**ZNF365 Protein ZNF365, Homo sapiens**

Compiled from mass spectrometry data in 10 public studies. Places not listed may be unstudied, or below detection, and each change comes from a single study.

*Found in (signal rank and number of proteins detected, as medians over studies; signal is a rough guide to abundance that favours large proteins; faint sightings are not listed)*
prefrontal cortex	rank 3100 of 8500 (1 study)
KM12 cells	rank 3700 of 6700 (1 study)
entorhinal cortex	rank 3300 of 4800 (1 study)
white matter	rank 4000 of 6900 (1 study)
CA1 region of hippocampus	rank 3600 of 5300 (1 study)
cerebral cortex	rank 3800 of 5600 (1 study)
temporal cortex	rank 3700 of 5300 (1 study)
colorectal tumor	rank 6900 of 10000 (1 study)

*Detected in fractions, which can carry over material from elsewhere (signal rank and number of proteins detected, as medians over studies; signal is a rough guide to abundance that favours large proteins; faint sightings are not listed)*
NCI-H358 tumoroids, extracellular matrix extract	rank 230 of 2500 (1 study)
frontal cortex, sarkosyl-insoluble fraction	rank 560 of 2100 (1 study)

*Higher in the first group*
temozolomide for 6 days vs untreated, in human U251 glioblastoma cells under continuous temozolomide treatment: 1.9x (n=5)